# Rhizophagus irregularis spores after 48 hours of incubation compared with untreated spores

Spores of the arbuscular mycorrhizal fungus Rhizophagus irregularis (strain DAOM197198) came from carrot root organ cultures. They were incubated for 48 hours in a mock nutrient medium or in medium with rice root exudates, and compared with untreated spores. Mock and exudate samples are combined here, so differences reflect time in medium rather than plant-derived signals. The study was interested in RNA interference proteins such as Argonaute, which load small RNAs and can silence transposable elements.

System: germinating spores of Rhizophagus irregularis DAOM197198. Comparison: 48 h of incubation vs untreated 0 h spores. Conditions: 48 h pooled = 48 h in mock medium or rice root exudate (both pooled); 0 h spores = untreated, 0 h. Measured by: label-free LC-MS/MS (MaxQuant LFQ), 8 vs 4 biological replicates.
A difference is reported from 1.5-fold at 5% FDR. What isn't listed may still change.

Of 2796 proteins tested, 32 were higher and 33 lower in “48 h pooled” than in “0 h spores”.

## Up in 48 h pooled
* RIR_1046900 – NAD-dependent epimerase/dehydratase; 54×, 8/8 agree
* GLOIN_2v1537159 – Oxidoreductase dehydrogenase; 10×, 8/8 agree
* RIR_0752600 – VWFA domain-containing protein; 3.5×, 8/8 agree
* RIR_1925400 – Hhe domain cation binding protein; 2.7×, 7/8 agree
* GLOIN_2v1595142 – NADH dehydrogenase 1 alpha subcomplex 4; 2.7×, 7/7 agree
* GLOIN_2v1522529 – Peptidase S8/S53 domain-containing protein; 2.7×, 8/8 agree
* RIR_2584800 – Stearoyl-CoA desaturase; 2.7×, 8/8 agree
* GLOINDRAFT_348513 – Uncharacterized protein; 2.5×, 8/8 agree
* GLOIN_2v1732731 – Hsp70 family protein; 2.4×, 8/8 agree
* GLOIN_2v1731397 – Mismatch base pair and cruciform DNA recognition protein hmp1; 2.3×, 8/8 agree
* GLOINDRAFT_33487 – Extracellular serine-rich protein; 2.2×, 8/8 agree
* RIR_2148100 – Calcium binding protein caleosin; 2.1×, 8/8 agree
* GLOIN_2v1671594 – DUF7729 domain-containing protein; 2.1×, 8/8 agree
* RIR_1099800 – Extracellular serine-rich protein; 1.9×, 8/8 agree
* GLOIN_2v1502768 – Putative inorganic phosphate transporter; 1.9×, 8/8 agree
* RIR_0361400 – Uncharacterized protein; 1.9×, 8/8 agree
* RIR_2343000 – Protein serine/threonine kinase; 1.8×, 8/8 agree
* RIR_2912100 – Patatin; 1.8×, 8/8 agree
* RIR_0743000 – Extracellular dihydrogeodin oxidase/laccase; 1.7×, 8/8 agree
* GLOIN_2v1471163 – Crinkler effector protein N-terminal domain-containing protein; 1.7×, 8/8 agree
* GLOINDRAFT_345069 – Uncharacterized protein; 1.7×, 8/8 agree
* RIR_1626500 – Neutral zinc metallopeptidase; 1.6×, 8/8 agree
* GLOIN_2v1534409 – Peptidase S8/S53 domain-containing protein; 1.6×, 8/8 agree
* RIR_1066100 – Ddhd family phospholipase; 1.6×, 8/8 agree
* RIR_0360700; 1.6×, 6/6 agree
* GLOIN_2v1555171 – DUF7707 domain-containing protein; 1.6×, 8/8 agree
* GLOIN_2v1757229 – HSP20 family protein; 1.6×, 8/8 agree
* GLOIN_2v1446426 – Metallothionein 1; 1.6×, 8/8 agree
* RIR_2713500 – Pyruvate decarboxylase; 1.6×, 7/7 agree
* RIR_0390300 – Nicotinamide-nucleotide adenylyltransferase; 1.6×, 7/7 agree
* RIR_1505100 – Hsp70 family protein; 1.5×, 8/8 agree

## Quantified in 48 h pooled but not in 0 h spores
* RIR_3270800 – Uncharacterized protein; 8/8 replicates

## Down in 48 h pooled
* RIR_0803400 – Uncharacterized protein; 3.6×, 3/3 agree
* RIR_0445100 – E3 ubiquitin-protein ligase trip12; 2.3×, 8/8 agree
* GLOIN_2v1878318 – Btb/poz domain-containing protein 19-like; 2.3×, 3/3 agree
* RIR_1697200 – Stress protein ddr48; 2.3×, 8/8 agree
* RIR_2389800 – Uncharacterized protein; 2.2×, 8/8 agree
* GLOIN_2v1485949 – Short-chain dehydrogenase tic 32, chloroplastic isoform x2; 2.1×, 7/7 agree
* GLOIN_2v1674122 – Uncharacterized protein; 2.1×, 8/8 agree
* RIR_2857700 – Uncharacterized protein; 2×, 7/7 agree
* GLOIN_2v1641403 – DNA helicase; 1.9×, 7/7 agree
* GLOIN_2v1641644 – Aldo/keto reductase; 1.9×, 7/7 agree
* RIR_0754600 – p-loop containing nucleoside triphosphate hydrolase protein; 1.9×, 8/8 agree
* RIR_1502200 – Hsp70 family protein; 1.8×, 6/6 agree
* GLOIN_2v1586848 – Aaa family ATPase; 1.8×, 7/7 agree
* GLOINDRAFT_70390 – Secreted/periplasmic Zn-dependent insulinase-like peptidase; 1.8×, 8/8 agree
* GLOIN_2v1570551 – DNA helicase; 1.8×, 8/8 agree
* RIR_2915000 – Uncharacterized protein; 1.8×, 7/7 agree
* RIR_1131500 – GTPase imap family member 8-like; 1.7×, 8/8 agree
* RIR_3268600 – DNA helicase; 1.7×, 7/7 agree
* RIR_0129000 – Uncharacterized protein; 1.7×, 7/7 agree
* GLOINDRAFT_348147 – Putative Oxidoreductase, zinc-binding dehydrogenase family; 1.7×, 8/8 agree
* GLOIN_2v1463524 – Chitin synthase; 1.7×, 8/8 agree
* GLOINDRAFT_327228 – Uncharacterized protein; 1.7×, 8/8 agree
* GLOIN_2v1662120 – Eukaryotic translation initiation factor 2C; 1.7×, 6/6 agree
* RIR_1484600 – Uncharacterized protein; 1.7×, 6/6 agree
* GLOIN_2v1448283 – Phospholipase D1/2; 1.7×, 8/8 agree
* RIR_2077700 – Serine/threonine protein kinase; 1.6×, 3/3 agree
* RIR_1898400 – Extracellular dihydrogeodin oxidase/laccase; 1.6×, 8/8 agree
* GLOIN_2v1503433 – RNA-binding protein; 1.6×, 6/6 agree
* GLOIN_2v1470770 – Peptide-n(4)-(N-acetyl-beta-glucosaminyl) asparagine amidase-like; 1.6×, 8/8 agree
* RIR_2371700 – Protein serine/threonine kinase; 1.6×, 8/8 agree
* RIR_1119000 – Uncharacterized protein; 1.6×, 8/8 agree
* RIR_3296800 – Alpha 1,2-mannosyltransferase; 1.5×, 6/6 agree

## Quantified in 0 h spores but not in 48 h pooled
* RIR_1131200 – GTPase imap family member 8-like; 4/4 replicates

The Argonaute-type protein annotated as eukaryotic translation initiation factor 2C is lower after 48 hours. The NAD-dependent epimerase/dehydratase and an oxidoreductase show the largest measured fold increases. Several DNA helicases and a chitin synthase decrease.